# Left ventricle of α-MHC719/+ hypertrophic cardiomyopathy mice compared with wild-type mice

The α-MHC719/+ mouse carries one copy of the Arg719Trp substitution in Myh6, the gene for cardiac alpha-myosin heavy chain, mirroring a common human hypertrophic cardiomyopathy mutation. Heterozygous mice develop myocardial hypertrophy and fibrosis by about 30 weeks of age. Left ventricles from untreated mutant mice were compared with those of untreated wild-type mice by label-free proteomics.

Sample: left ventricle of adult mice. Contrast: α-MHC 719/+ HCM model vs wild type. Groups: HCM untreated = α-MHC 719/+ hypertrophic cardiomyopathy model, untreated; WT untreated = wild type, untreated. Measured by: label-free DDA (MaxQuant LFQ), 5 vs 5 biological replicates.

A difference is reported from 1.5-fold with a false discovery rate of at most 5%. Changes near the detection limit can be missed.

Of 1583 proteins tested, none was higher and 1 lower in “HCM untreated” than in “WT untreated”.

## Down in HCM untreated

| Gene name | Protein id | Protein name | Fold |
| --- | --- | --- | --- |
| Rtn2 | O70622 | Reticulon-2 | 2× |

Reticulon-2, a membrane-shaping protein of the muscle endoplasmic and sarcoplasmic reticulum, differed clearly, being lower in the mutant hearts. With few animals per group, broader but smaller shifts such as reduced mitochondrial proteins may not reach significance here.